## SERPINA3-7, Serpin A3-7 in Bos taurus

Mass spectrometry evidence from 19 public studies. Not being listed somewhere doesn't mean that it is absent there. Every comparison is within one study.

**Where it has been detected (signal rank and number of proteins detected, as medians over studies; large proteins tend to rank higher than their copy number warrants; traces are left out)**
- blood serum | rank 14 of 400 (1 study)
- submandibular gland | rank 72 of 3100 (1 study)
- blood plasma | rank 19 of 180 (1 study)
- vitreous humor | rank 66 of 1200 (1 study)
- 8-12 cell embryo | rank 130 of 1600 (1 study)
- milk | rank 73 of 400 (3 studies, 67 to 210)
- corpus luteum | rank 200 of 1700 (1 study)
- 4-6 cell embryo | rank 220 of 1600 (1 study)
- milk (Bos mutus with Bos taurus) | rank 130 of 410 (1 study)
- blastocyst | rank 340 of 2300 (1 study)
- embryo | rank 300 of 1700 (1 study)
- cottage cheese (microbial community with Bos taurus) | rank 210 of 700 (1 study)
- testis | rank 620 of 4400 (1 study)
- yogurt (microbial community with Bos taurus) | rank 270 of 580 (1 study)
- longissimus thoracis muscle | rank 290 of 600 (1 study)
- skeletal muscle | rank 420 of 940 (1 study)
- kefir (microbial community with Bos taurus) | rank 270 of 390 (1 study)
- anterior pituitary | rank 870 of 3800 (1 study)

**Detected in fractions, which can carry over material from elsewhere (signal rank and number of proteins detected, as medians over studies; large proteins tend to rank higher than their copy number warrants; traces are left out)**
- fetal bovine serum, small extracellular vesicles | rank 22 of 800 (1 study)
- infant formula, extracellular vesicles | rank 96 of 480 (1 study)
- uterine fluid, extracellular vesicles | rank 220 of 2100 (1 study)
- milk, extracellular vesicles | rank 120 of 490 (1 study)

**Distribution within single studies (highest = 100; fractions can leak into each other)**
- 8-12 cell embryo 100, 4-6 cell embryo 66, blastocyst 23

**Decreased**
- corpus luteum of German Fleckvieh dairy cows; estrous cycle day 8-12 vs day 5-7: 1.5x (n=8)
- small extracellular vesicles isolated by ultracentrifugation from foetal bovine serum; heat inactivation after EV depletion vs no heat inactivation: 3.2x (n=3)
- small extracellular vesicles isolated by ultracentrifugation from foetal bovine serum; heat inactivation after EV depletion vs heat inactivation before EV depletion: 5.5x (n=3)